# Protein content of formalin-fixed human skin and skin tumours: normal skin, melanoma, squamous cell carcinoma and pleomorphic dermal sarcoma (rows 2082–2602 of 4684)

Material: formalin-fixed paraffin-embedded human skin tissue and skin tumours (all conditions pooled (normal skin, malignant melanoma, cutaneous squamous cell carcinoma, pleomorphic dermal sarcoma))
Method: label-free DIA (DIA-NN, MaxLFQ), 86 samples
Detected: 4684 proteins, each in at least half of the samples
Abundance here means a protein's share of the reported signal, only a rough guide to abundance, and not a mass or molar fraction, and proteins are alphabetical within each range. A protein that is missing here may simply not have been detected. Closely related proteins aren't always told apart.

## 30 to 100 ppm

| gene | name |
| --- | --- |
| AARSD1 | Alanyl-tRNA editing protein Aarsd1 |
| ABCF2 | ATP-binding cassette sub-family F member 2 |
| ABHD12 | Lysophosphatidylserine lipase ABHD12 |
| ABLIM1 | Actin-binding LIM protein 1 |
| ABR | Active breakpoint cluster region-related protein |
| ACACA | Acetyl-CoA carboxylase 1 |
| ACAD8 | Isobutyryl-CoA dehydrogenase, mitochondrial |
| ACADS | Short-chain specific acyl-CoA dehydrogenase, mitochondrial |
| ACP2 | Lysosomal acid phosphatase |
| ACSL4 | Long-chain-fatty-acid--CoA ligase 4 |
| ACTN2 | Alpha-actinin-2 |
| AFDN | Afadin |
| AGO2 | Protein argonaute-2 |
| AIF1 | Allograft inflammatory factor 1 |
| AK4 | Adenylate kinase 4, mitochondrial |
| AKR1C2 | Aldo-keto reductase family 1 member C2 |
| AKT1 | RAC-alpha serine/threonine-protein kinase |
| ALDH16A1 | Aldehyde dehydrogenase family 16 member A1 |
| ALDH1B1 | Aldehyde dehydrogenase X, mitochondrial |
| ALG1 | Chitobiosyldiphosphodolichol beta-mannosyltransferase |
| ALG2 | Alpha-1,3/1,6-mannosyltransferase ALG2 |
| AMPD3 | AMP deaminase 3 |
| ANGPTL2 | Angiopoietin-related protein 2 |
| ANKRD22 | Ankyrin repeat domain-containing protein 22 |
| ANO10 | Anoctamin-10 |
| AP1S2 | AP-1 complex subunit sigma-2 |
| AP3D1 | AP-3 complex subunit delta-1 |
| APOH | Beta-2-glycoprotein 1 |
| APPL1 | DCC-interacting protein 13-alpha |
| APPL2 | DCC-interacting protein 13-beta |
| AQR | RNA helicase aquarius |
| ARHGAP18 | Rho GTPase-activating protein 18 |
| ARHGEF6 | Rho guanine nucleotide exchange factor 6 |
| ARMC1 | Armadillo repeat-containing protein 1 |
| ARMT1 | Damage-control phosphatase ARMT1 |
| ASPRV1 | Retroviral-like aspartic protease 1 |
| ATOX1 | Copper transport protein ATOX1 |
| ATP6V1C1 | V-type proton ATPase subunit C 1 |
| B3GAT3 | Galactosylgalactosylxylosylprotein 3-beta-glucuronosyltransferase 3 |
| BAG3 | BAG family molecular chaperone regulator 3 |
| BAZ1B | Tyrosine-protein kinase BAZ1B |
| BCCIP | BRCA2 and CDKN1A-interacting protein |
| BCKDHA | 2-oxoisovalerate dehydrogenase subunit alpha, mitochondrial |
| BCL2L13 | Bcl-2-like protein 13 |
| BCL7C | B-cell CLL/lymphoma 7 protein family member C |
| BIN1 | Myc box-dependent-interacting protein 1 |
| BLMH | Bleomycin hydrolase |
| BOP1 | Ribosome biogenesis protein BOP1 |
| BPGM | Bisphosphoglycerate mutase |
| BPI | Bactericidal permeability-increasing protein |
| C1QBP | Complement component 1 Q subcomponent-binding protein, mitochondrial |
| C2 | Complement C2 |
| C4B | Complement C4-B |
| C7 | Complement component C7 |
| C8B | Complement component C8 beta chain |
| CACNA2D1 | Voltage-dependent calcium channel subunit alpha-2/delta-1 |
| CAPRIN1 | Caprin-1 |
| CARM1 | Histone-arginine methyltransferase CARM1 |
| CASP8 | Caspase-8 |
| CAV2 | Caveolin-2 |
| CAVIN2 | Caveolae-associated protein 2 |
| CBFB | Core-binding factor subunit beta |
| CC2D1A | Coiled-coil and C2 domain-containing protein 1A |
| CCDC9 | Coiled-coil domain-containing protein 9 |
| CD151 | CD151 antigen |
| CD163 | Scavenger receptor cysteine-rich type 1 protein M130 |
| CD55 | Complement decay-accelerating factor |
| CD58 | Lymphocyte function-associated antigen 3 |
| CD5L | CD5 antigen-like |
| CD82 | CD82 antigen |
| CDK5RAP3 | CDK5 regulatory subunit-associated protein 3 |
| CDSN | Corneodesmosin |
| CELF1 | CUGBP Elav-like family member 1 |
| CHD2 | Chromodomain-helicase-DNA-binding protein 2 |
| CHERP | Calcium homeostasis endoplasmic reticulum protein |
| CHI3L1 | Chitinase-3-like protein 1 |
| CHID1 | Chitinase domain-containing protein 1 |
| CIAO1 | Probable cytosolic iron-sulfur protein assembly protein CIAO1 |
| CLUH | Clustered mitochondria protein homolog |
| CNOT3 | CCR4-NOT transcription complex subunit 3 |
| COG3 | Conserved oligomeric Golgi complex subunit 3 |
| COPG2 | Coatomer subunit gamma-2 |
| COPS3 | COP9 signalosome complex subunit 3 |
| COPS5 | COP9 signalosome complex subunit 5 |
| COPS7A | COP9 signalosome complex subunit 7a |
| COPZ1 | Coatomer subunit zeta-1 |
| CPB2 | Carboxypeptidase B2 |
| CPSF2 | Cleavage and polyadenylation specificity factor subunit 2 |
| CPT2 | Carnitine O-palmitoyltransferase 2, mitochondrial |
| CPXM1 | Probable carboxypeptidase X1 |
| CRAT | Carnitine O-acetyltransferase |
| CSNK2A1 | Casein kinase II subunit alpha |
| CSTF1 | Cleavage stimulation factor subunit 1 |
| CSTF2 | Cleavage stimulation factor subunit 2 |
| CTBP2 | C-terminal-binding protein 2 |
| CTHRC1 | Collagen triple helix repeat-containing protein 1 |
| CTSS | Cathepsin S |
| CUL1 | Cullin-1 |
| CYB5R2 | NADH-cytochrome b5 reductase 2 |
| CYP27A1 | Sterol 26-hydroxylase, mitochondrial |
| DAP3 | Small ribosomal subunit protein mS29 |
| DARS2 | Aspartate--tRNA ligase, mitochondrial |
| DBT | Lipoamide acyltransferase component of branched-chain alpha-keto acid dehydrogenase complex, mitochondrial |
| DCK | Deoxycytidine kinase |
| DCLK1 | Serine/threonine-protein kinase DCLK1 |
| DCTD | Deoxycytidylate deaminase |
| DCTN3 | Dynactin subunit 3 |
| DCTN6 | Dynactin subunit 6 |
| DDX54 | ATP-dependent RNA helicase DDX54 |
| DHX29 | ATP-dependent RNA helicase DHX29 |
| DIAPH2 | Protein diaphanous homolog 2 |
| DIP2B | Disco-interacting protein 2 homolog B |
| DNAJA2 | DnaJ homolog subfamily A member 2 |
| DNAJA3 | DnaJ homolog subfamily A member 3, mitochondrial |
| DNAJB2 | DnaJ homolog subfamily B member 2 |
| DNAJC7 | DnaJ homolog subfamily C member 7 |
| DNAJC9 | DnaJ homolog subfamily C member 9 |
| DOCK1 | Dedicator of cytokinesis protein 1 |
| DOCK7 | Dedicator of cytokinesis protein 7 |
| DSG2 | Desmoglein-2 |
| DUSP23 | Dual specificity protein phosphatase 23 |
| DUT | Deoxyuridine 5'-triphosphate nucleotidohydrolase, mitochondrial |
| DYSF | Dysferlin |
| EBNA1BP2 | Probable rRNA-processing protein EBP2 |
| EBP | 3-beta-hydroxysteroid-Delta(8),Delta(7)-isomerase |
| EEF1A2 | Elongation factor 1-alpha 2 |
| EFEMP2 | EGF-containing fibulin-like extracellular matrix protein 2 |
| EFL1 | Elongation factor-like GTPase 1 |
| EIF2A | Eukaryotic translation initiation factor 2A |
| EIF2B3 | Translation initiation factor eIF2B subunit gamma |
| EIF2B4 | Translation initiation factor eIF2B subunit delta |
| ELP3 | Elongator complex protein 3 |
| EMC7 | Endoplasmic reticulum membrane protein complex subunit 7 |
| EML3 | Echinoderm microtubule-associated protein-like 3 |
| EPB41 | Protein 4.1 |
| EPB42 | Protein 4.2 |
| EPS15 | Epidermal growth factor receptor substrate 15 |
| EPX | Eosinophil peroxidase |
| ERC1 | ELKS/Rab6-interacting/CAST family member 1 |
| ERMP1 | Endoplasmic reticulum metallopeptidase 1 |
| ETFDH | Electron transfer flavoprotein-ubiquinone oxidoreductase, mitochondrial |
| EXOC2 | Exocyst complex component 2 |
| EXOC4 | Exocyst complex component 4 |
| EXOC5 | Exocyst complex component 5 |
| EXOC8 | Exocyst complex component 8 |
| EXOSC2 | Exosome complex component RRP4 |
| EXOSC5 | Exosome complex component RRP46 |
| EXOSC6 | Exosome complex component MTR3 |
| FAF1 | FAS-associated factor 1 |
| FAM50A | Protein FAM50A |
| FAM98B | Protein FAM98B |
| FAP | Prolyl endopeptidase FAP |
| FCER1G | High affinity immunoglobulin epsilon receptor subunit gamma |
| FCGR2A | Low affinity immunoglobulin gamma Fc region receptor II-a |
| FCGRT | IgG receptor FcRn large subunit p51 |
| FKBP15 | FK506-binding protein 15 |
| FLAD1 | FAD synthase |
| FMNL1 | Formin-like protein 1 |
| FN3KRP | Ketosamine-3-kinase |
| FOXK1 | Forkhead box protein K1 |
| G3BP2 | Ras GTPase-activating protein-binding protein 2 |
| GAK | Cyclin-G-associated kinase |
| GALM | Galactose mutarotase |
| GATM | Glycine amidinotransferase, mitochondrial |
| GBP2 | Guanylate-binding protein 2 |
| GCLC | Glutamate--cysteine ligase catalytic subunit |
| GDI1 | Rab GDP dissociation inhibitor alpha |
| GDPD3 | Lysophospholipase D GDPD3 |
| GGH | Gamma-glutamyl hydrolase |
| GIT1 | ARF GTPase-activating protein GIT1 |
| GIT2 | ARF GTPase-activating protein GIT2 |
| GLTP | Glycolipid transfer protein |
| GMPPA | Mannose-1-phosphate guanylyltransferase regulatory subunit alpha |
| GMPR2 | GMP reductase 2 |
| GNB1 | Guanine nucleotide-binding protein G(I)/G(S)/G(T) subunit beta-1 |
| GOLGA2 | Golgin subfamily A member 2 |
| GOLGA3 | Golgin subfamily A member 3 |
| GPD1L | Glycerol-3-phosphate dehydrogenase 1-like protein |
| GPX4 | Phospholipid hydroperoxide glutathione peroxidase GPX4 |
| GRB2 | Growth factor receptor-bound protein 2 |
| GSDME | Gasdermin-E |
| GSK3B | Glycogen synthase kinase-3 beta |
| H2AC4/H2AC25 | Histone H2A type 1-B/E |
| HAL | Histidine ammonia-lyase |
| HDHD5 | Haloacid dehalogenase-like hydrolase domain-containing 5 |
| HEATR1 | HEAT repeat-containing protein 1 |
| HEBP2 | Heme-binding protein 2 |
| HECTD1 | E3 ubiquitin-protein ligase HECTD1 |
| HIBADH | 3-hydroxyisobutyrate dehydrogenase, mitochondrial |
| HIP1R | Huntingtin-interacting protein 1-related protein |
| HLA-DQB1 | HLA class II histocompatibility antigen, DQ beta 1 chain |
| HMCN1 | Hemicentin-1 |
| HMGN1 | Non-histone chromosomal protein HMG-14 |
| HNMT | Histamine N-methyltransferase |
| HNRNPH2 | Heterogeneous nuclear ribonucleoprotein H2 |
| HSDL2 | Hydroxysteroid dehydrogenase-like protein 2 |
| HSPA14 | Heat shock 70 kDa protein 14 |
| HTT | Huntingtin |
| IDH3B | Isocitrate dehydrogenase [NAD] subunit beta, mitochondrial |
| IFIT1 | Antiviral innate immune response effector IFIT1 |
| IFIT3 | Interferon-induced protein with tetratricopeptide repeats 3 |
| IFIT5 | Interferon-induced protein with tetratricopeptide repeats 5 |
| IFITM3 | Interferon-induced transmembrane protein 3 |
| IGF2BP2 | Insulin-like growth factor 2 mRNA-binding protein 2 |
| IGLV3-21 | Immunoglobulin lambda variable 3-21 |
| IK | Protein Red |
| IMP3 | U3 small nucleolar ribonucleoprotein protein IMP3 |
| IMP4 | U3 small nucleolar ribonucleoprotein protein IMP4 |
| INPP5K | Inositol polyphosphate 5-phosphatase K |
| IPO9 | Importin-9 |
| IRGQ | Immunity-related GTPase family Q protein |
| ISOC1 | Isochorismatase domain-containing protein 1 |
| ISOC2 | Isochorismatase domain-containing protein 2 |
| ISYNA1 | Inositol-3-phosphate synthase 1 |
| ITGA2 | Integrin alpha-2 |
| ITGA5 | Integrin alpha-5 |
| ITPR2 | Inositol 1,4,5-trisphosphate-gated calcium channel ITPR2 |
| ITPRID2 | Protein ITPRID2 |
| IVD | Isovaleryl-CoA dehydrogenase, mitochondrial |
| KANK2 | KN motif and ankyrin repeat domain-containing protein 2 |
| KIF13B | Kinesin-like protein KIF13B |
| KPNA2 | Importin subunit alpha-1 |
| KRT23 | Keratin, type I cytoskeletal 23 |
| KRT33B | Keratin, type I cuticular Ha3-II |
| LACTB | Serine beta-lactamase-like protein LACTB, mitochondrial |
| LAIR1 | Leukocyte-associated immunoglobulin-like receptor 1 |
| LANCL2 | LanC-like protein 2 |
| LAS1L | Ribosomal biogenesis protein LAS1L |
| LBR | Delta(14)-sterol reductase LBR |
| LCLAT1 | Lysocardiolipin acyltransferase 1 |
| LCMT1 | Leucine carboxyl methyltransferase 1 |
| LCP2 | Lymphocyte cytosolic protein 2 |
| LGMN | Legumain |
| LIG3 | DNA ligase 3 |
| LMCD1 | LIM and cysteine-rich domains protein 1 |
| LMO7 | LIM domain only protein 7 |
| LRRFIP1 | Leucine-rich repeat flightless-interacting protein 1 |
| LSG1 | Large subunit GTPase 1 homolog |
| LSM14A | Protein LSM14 homolog A |
| MAP2 | Microtubule-associated protein 2 |
| MAP2K4 | Dual specificity mitogen-activated protein kinase kinase 4 |
| MAPKAPK2 | MAP kinase-activated protein kinase 2 |
| MAPRE2 | Microtubule-associated protein RP/EB family member 2 |
| MATN2 | Matrilin-2 |
| MAVS | Mitochondrial antiviral-signaling protein |
| MCCC1 | Methylcrotonoyl-CoA carboxylase subunit alpha, mitochondrial |
| MCCC2 | Methylcrotonoyl-CoA carboxylase beta chain, mitochondrial |
| MCM6 | DNA replication licensing factor MCM6 |
| MCU | Calcium uniporter protein, mitochondrial |
| METAP2 | Methionine aminopeptidase 2 |
| MFSD10 | Major facilitator superfamily domain-containing protein 10 |
| MGAT1 | Alpha-1,3-mannosyl-glycoprotein 2-beta-N-acetylglucosaminyltransferase |
| MICAL1 | [F-actin]-monooxygenase MICAL1 |
| MLF2 | Myeloid leukemia factor 2 |
| MME | Neprilysin |
| MMUT | Methylmalonyl-CoA mutase, mitochondrial |
| MRE11 | Double-strand break repair protein MRE11 |
| MRPL2 | Large ribosomal subunit protein uL2m |
| MRPL21 | Large ribosomal subunit protein bL21m |
| MRPL47 | Large ribosomal subunit protein uL29m |
| MRPL58 | Large ribosomal subunit protein mL62 |
| MRPL9 | Large ribosomal subunit protein bL9m |
| MRPS2 | Small ribosomal subunit protein uS2m |
| MRPS22 | Small ribosomal subunit protein mS22 |
| MRPS27 | Small ribosomal subunit protein mS27 |
| MSH2 | DNA mismatch repair protein Msh2 |
| MX2 | Interferon-induced GTP-binding protein Mx2 |
| MXRA5 | Matrix-remodeling-associated protein 5 |
| MYO6 | Unconventional myosin-VI |
| MYO9B | Unconventional myosin-IXb |
| NAA10 | N-alpha-acetyltransferase 10 |
| NAA50 | N-alpha-acetyltransferase 50 |
| NADSYN1 | Glutamine-dependent NAD(+) synthetase |
| NBAS | NBAS subunit of NRZ tethering complex |
| NCK1 | SH2/SH3 adapter protein NCK1 |
| NCOA5 | Nuclear receptor coactivator 5 |
| NDUFA2 | NADH dehydrogenase [ubiquinone] 1 alpha subcomplex subunit 2 |
| NDUFA5 | NADH dehydrogenase [ubiquinone] 1 alpha subcomplex subunit 5 |
| NDUFA8 | NADH dehydrogenase [ubiquinone] 1 alpha subcomplex subunit 8 |
| NDUFB3 | NADH dehydrogenase [ubiquinone] 1 beta subcomplex subunit 3 |
| NDUFB8 | NADH dehydrogenase [ubiquinone] 1 beta subcomplex subunit 8, mitochondrial |
| NEDD4L | E3 ubiquitin-protein ligase NEDD4-like |
| NEK7 | Serine/threonine-protein kinase Nek7 |
| NEK9 | Serine/threonine-protein kinase Nek9 |
| NFIC | Nuclear factor 1 C-type |
| NHLRC2 | NHL repeat-containing protein 2 |
| NIPSNAP3A | Protein NipSnap homolog 3A |
| NLN | Neurolysin, mitochondrial |
| NLRX1 | NLR family member X1 |
| NOB1 | RNA-binding protein NOB1 |
| NOC2L | Nucleolar complex protein 2 homolog |
| NOLC1 | Nucleolar and coiled-body phosphoprotein 1 |
| NPC2 | NPC intracellular cholesterol transporter 2 |
| NPLOC4 | Nuclear protein localization protein 4 homolog |
| NRAS | GTPase NRas |
| NRBP1 | Nuclear receptor-binding protein |
| NRP1 | Neuropilin-1 |
| NUCB2 | Nucleobindin-2 |
| NUDT16 | U8 snoRNA-decapping enzyme |
| NUMB | Protein numb homolog |
| NUP214 | Nuclear pore complex protein Nup214 |
| NUP54 | Nucleoporin p54 |
| NUP88 | Nuclear pore complex protein Nup88 |
| NUP98 | Nuclear pore complex protein Nup98-Nup96 |
| OAS2 | 2'-5'-oligoadenylate synthase 2 |
| OGA | Protein O-GlcNAcase |
| OSGEP | tRNA N6-adenosine threonylcarbamoyltransferase |
| OXSR1 | Serine/threonine-protein kinase OSR1 |
| P3H1 | Prolyl 3-hydroxylase 1 |
| PAPSS1 | Bifunctional 3'-phosphoadenosine 5'-phosphosulfate synthase 1 |
| PARP4 | Protein mono-ADP-ribosyltransferase PARP4 |
| PDCD5 | Programmed cell death protein 5 |
| PDE12 | 2',5'-phosphodiesterase 12 |
| PDHX | Pyruvate dehydrogenase protein X component, mitochondrial |
| PDP1 | [Pyruvate dehydrogenase [acetyl-transferring]]-phosphatase 1, mitochondrial |
| PDPK1 | 3-phosphoinositide-dependent protein kinase 1 |
| PDPR | Pyruvate dehydrogenase phosphatase regulatory subunit, mitochondrial |
| PDS5A | Sister chromatid cohesion protein PDS5 homolog A |
| PDS5B | Sister chromatid cohesion protein PDS5 homolog B |
| PDXDC1 | Pyridoxal-dependent decarboxylase domain-containing protein 1 |
| PDXP | Chronophin |
| PEF1 | Peflin |
| PGK2 | Phosphoglycerate kinase 2 |
| PHF5A | PHD finger-like domain-containing protein 5A |
| PITHD1 | PITH domain-containing protein 1 |
| PITRM1 | Presequence protease, mitochondrial |
| PKN2 | Serine/threonine-protein kinase N2 |
| PLBD1 | Phospholipase B-like 1 |
| PLCG2 | 1-phosphatidylinositol 4,5-bisphosphate phosphodiesterase gamma-2 |
| PLGRKT | Plasminogen receptor (KT) |
| PLPP3 | Phospholipid phosphatase 3 |
| PMPCA | Mitochondrial-processing peptidase subunit alpha |
| PNPLA6 | Patatin-like phospholipase domain-containing protein 6 |
| POFUT1 | GDP-fucose protein O-fucosyltransferase 1 |
| POLDIP2 | Polymerase delta-interacting protein 2 |
| PPP1R9B | Neurabin-2 |
| PPP4R1 | Serine/threonine-protein phosphatase 4 regulatory subunit 1 |
| PPP6C | Serine/threonine-protein phosphatase 6 catalytic subunit |
| PRCP | Lysosomal Pro-X carboxypeptidase |
| PROCR | Endothelial protein C receptor |
| PRPF3 | U4/U6 small nuclear ribonucleoprotein Prp3 |
| PRPF4 | U4/U6 small nuclear ribonucleoprotein Prp4 |
| PRRC1 | Protein PRRC1 |
| PRRC2C | Protein PRRC2C |
| PTER | N-acetyltaurine hydrolase |
| PTGES | Prostaglandin E synthase |
| PTGES2 | Prostaglandin E synthase 2 |
| PTPN12 | Tyrosine-protein phosphatase non-receptor type 12 |
| PURB | Transcriptional regulator protein Pur-beta |
| PXDN | Peroxidasin homolog |
| PXN | Paxillin |
| QNG1 | Queuosine 5'-phosphate N-glycosylase/hydrolase |
| RAB38 | Ras-related protein Rab-38 |
| RAB4A | Ras-related protein Rab-4A |
| RAB8B | Ras-related protein Rab-8B |
| RAB9A | Ras-related protein Rab-9A |
| RABL6 | Rab-like protein 6 |
| RAD21 | Double-strand-break repair protein rad21 homolog |
| RAE1 | mRNA export factor RAE1 |
| RANBP3 | Ran-binding protein 3 |
| RBM15 | RNA-binding protein 15 |
| RBM17 | Splicing factor 45 |
| RBMS2 | RNA-binding motif, single-stranded-interacting protein 2 |
| RBP1 | Retinol-binding protein 1 |
| RDH14 | Retinol dehydrogenase 14 |
| RFC4 | Replication factor C subunit 4 |
| RHOT1 | Mitochondrial Rho GTPase 1 |
| RHOT2 | Mitochondrial Rho GTPase 2 |
| RIGI | Antiviral innate immune response receptor RIG-I |
| RPS6KA4 | Ribosomal protein S6 kinase alpha-4 |
| RRS1 | Ribosome biogenesis regulatory protein homolog |
| RUFY1 | RUN and FYVE domain-containing protein 1 |
| RUSF1 | RUS family member 1 |
| S100A13 | Protein S100-A13 |
| S100A16 | Protein S100-A16 |
| SAMM50 | Sorting and assembly machinery component 50 homolog |
| SCRIB | Protein scribble homolog |
| SCYL1 | N-terminal kinase-like protein |
| SEC13 | Protein SEC13 homolog |
| SEC24A | Protein transport protein Sec24A |
| SEC24B | Protein transport protein Sec24B |
| SEL1L | Protein sel-1 homolog 1 |
| SEPHS1 | Selenide, water dikinase 1 |
| SEPTIN6 | Septin-6 |
| SERPINB2 | Plasminogen activator inhibitor 2 |
| SERPINB4 | Serpin B4 |
| SF3B6 | Splicing factor 3B subunit 6 |
| SGTA | Small glutamine-rich tetratricopeptide repeat-containing protein alpha |
| SH3KBP1 | SH3 domain-containing kinase-binding protein 1 |
| SHC1 | SHC-transforming protein 1 |
| SKIC2 | Superkiller complex protein 2 |
| SKP1 | S-phase kinase-associated protein 1 |
| SLC16A1 | Monocarboxylate transporter 1 |
| SLC25A10 | Mitochondrial dicarboxylate carrier |
| SLC25A20 | Mitochondrial carnitine/acylcarnitine carrier protein |
| SLC27A4 | Long-chain fatty acid transport protein 4 |
| SLC2A3 | Solute carrier family 2, facilitated glucose transporter member 3 |
| SLC30A1 | Proton-coupled zinc antiporter SLC30A1 |
| SLC35B2 | Adenosine 3'-phospho 5'-phosphosulfate transporter 1 |
| SLC44A2 | Choline transporter-like protein 2 |
| SLFN5 | Schlafen family member 5 |
| SLTM | SAFB-like transcription modulator |
| SMAP2 | Stromal membrane-associated protein 2 |
| SMARCC2 | SWI/SNF complex subunit SMARCC2 |
| SMS | Spermine synthase |
| SNAP29 | Synaptosomal-associated protein 29 |
| SNCA | Alpha-synuclein |
| SNX4 | Sorting nexin-4 |
| SNX5 | Sorting nexin-5 |
| SON | Protein SON |
| SORBS1 | Sorbin and SH3 domain-containing protein 1 |
| SORBS3 | Vinexin |
| SP100 | Nuclear autoantigen Sp-100 |
| SPON1 | Spondin-1 |
| SPRYD4 | SPRY domain-containing protein 4 |
| SRP54 | Signal recognition particle subunit SRP54 |
| SRPK1 | SRSF protein kinase 1 |
| SRSF5 | Serine/arginine-rich splicing factor 5 |
| STAG2 | Cohesin subunit SA-2 |
| STAMBP | STAM-binding protein |
| STAT5A | Signal transducer and activator of transcription 5A |
| STIM1 | Stromal interaction molecule 1 |
| STK24 | Serine/threonine-protein kinase 24 |
| STK38 | Serine/threonine-protein kinase 38 |
| STRAP | Serine-threonine kinase receptor-associated protein |
| STRN | Striatin |
| STUB1 | E3 ubiquitin-protein ligase CHIP |
| STX5 | Syntaxin-5 |
| STXBP1 | Syntaxin-binding protein 1 |
| SUMF2 | Inactive C-alpha-formylglycine-generating enzyme 2 |
| SUMO2 | Small ubiquitin-related modifier 2 |
| SUN2 | SUN domain-containing protein 2 |
| SURF6 | Surfeit locus protein 6 |
| SUSD2 | Sushi domain-containing protein 2 |
| SVIL | Supervillin |
| SYNGR1 | Synaptogyrin-1 |
| TAB1 | TGF-beta-activated kinase 1 and MAP3K7-binding protein 1 |
| TACSTD2 | Tumor-associated calcium signal transducer 2 |
| TBC1D17 | TBC1 domain family member 17 |
| TBC1D5 | TBC1 domain family member 5 |
| TBCC | Tubulin-specific chaperone C |
| TBXAS1 | Thromboxane-A synthase |
| TGFB1I1 | Transforming growth factor beta-1-induced transcript 1 protein |
| TGM3 | Protein-glutamine gamma-glutamyltransferase E |
| THOC3 | THO complex subunit 3 |
| THUMPD1 | THUMP domain-containing protein 1 |
| TIMM44 | Mitochondrial import inner membrane translocase subunit TIM44 |
| TIPRL | TIP41-like protein |
| TJP1 | Tight junction protein 1 |
| TM9SF3 | Transmembrane 9 superfamily member 3 |
| TMED1 | Transmembrane emp24 domain-containing protein 1 |
| TNS3 | Tensin-3 |
| TOMM34 | Mitochondrial import receptor subunit TOM34 |
| TP53BP1 | TP53-binding protein 1 |
| TP53I3 | Quinone oxidoreductase PIG3 |
| TP53RK | EKC/KEOPS complex subunit TP53RK |
| TPMT | Thiopurine S-methyltransferase |
| TPP2 | Tripeptidyl-peptidase 2 |
| TRA2A | Transformer-2 protein homolog alpha |
| TRAM1 | Translocating chain-associated membrane protein 1 |
| TRAPPC1 | Trafficking protein particle complex subunit 1 |
| TRAPPC5 | Trafficking protein particle complex subunit 5 |
| TRIM21 | E3 ubiquitin-protein ligase TRIM21 |
| TRIM47 | E3 ubiquitin-protein ligase TRIM47 |
| TRIOBP | TRIO and F-actin-binding protein |
| TRMT10C | tRNA methyltransferase 10 homolog C |
| TSFM | Elongation factor Ts, mitochondrial |
| UAP1L1 | UDP-N-acetylhexosamine pyrophosphorylase-like protein 1 |
| UBA2 | SUMO-activating enzyme subunit 2 |
| UBA3 | NEDD8-activating enzyme E1 catalytic subunit |
| UBE2Z | Ubiquitin-conjugating enzyme E2 Z |
| UBE3C | Ubiquitin-protein ligase E3C |
| UBQLN1 | Ubiquilin-1 |
| UBTF | Nucleolar transcription factor 1 |
| UBXN6 | UBX domain-containing protein 6 |
| UCHL1 | Ubiquitin carboxyl-terminal hydrolase isozyme L1 |
| UCHL3 | Ubiquitin carboxyl-terminal hydrolase isozyme L3 |
| UPP1 | Uridine phosphorylase 1 |
| UQCRB | Cytochrome b-c1 complex subunit 7 |
| UROD | Uroporphyrinogen decarboxylase |
| USP15 | Ubiquitin carboxyl-terminal hydrolase 15 |
| USP24 | Ubiquitin carboxyl-terminal hydrolase 24 |
| USP47 | Ubiquitin carboxyl-terminal hydrolase 47 |
| USP8 | Ubiquitin carboxyl-terminal hydrolase 8 |
| UTP4 | U3 small nucleolar RNA-associated protein 4 homolog |
| VAC14 | Protein VAC14 homolog |
| VBP1 | Prefoldin subunit 3 |
| VPS11 | Vacuolar protein sorting-associated protein 11 homolog |
| VPS16 | Vacuolar protein sorting-associated protein 16 homolog |
| VPS18 | Vacuolar protein sorting-associated protein 18 homolog |
| VPS25 | Vacuolar protein-sorting-associated protein 25 |
| VPS26C | Vacuolar protein sorting-associated protein 26C |
| VPS33B | Vacuolar protein sorting-associated protein 33B |
| VPS35L | VPS35 endosomal protein-sorting factor-like |
| VPS45 | Vacuolar protein sorting-associated protein 45 |
| VWA8 | von Willebrand factor A domain-containing protein 8 |
| WASH3P/WASH2P | Putative WAS protein family homolog 3 |
| WASHC5 | WASH complex subunit 5 |
| WASL | Actin nucleation-promoting factor WASL |
| WBP11 | WW domain-binding protein 11 |
| WDFY1 | WD repeat and FYVE domain-containing protein 1 |
| WDR18 | WD repeat-containing protein 18 |
| WDR44 | WD repeat-containing protein 44 |
| YARS2 | Tyrosine--tRNA ligase, mitochondrial |
| YES1 | Tyrosine-protein kinase Yes |
| YIF1A | Protein YIF1A |
| YY1 | Transcriptional repressor protein YY1 |
| ZC3H15 | Zinc finger CCCH domain-containing protein 15 |
| ZC3HC1 | Zinc finger C3HC-type protein 1 |
| ZFR | Zinc finger RNA-binding protein |
| ZRANB2 | Zinc finger Ran-binding domain-containing protein 2 |

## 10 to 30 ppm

| symbol | name |
| --- | --- |
| BICD2 | Protein bicaudal D homolog 2 |
| CDK9 | Cyclin-dependent kinase 9 |
| EI24 | Etoposide-induced protein 2.4 homolog |
| EPB41L3 | Band 4.1-like protein 3 |
| IGHV2-70D | Immunoglobulin heavy variable 2-70D |
| LYPLAL1 | Lysophospholipase-like protein 1 |
| MON2 | Protein MON2 homolog |
| MRPS28 | Small ribosomal subunit protein bS1m |
| NUP85 | Nuclear pore complex protein Nup85 |
| RAB11FIP1 | Rab11 family-interacting protein 1 |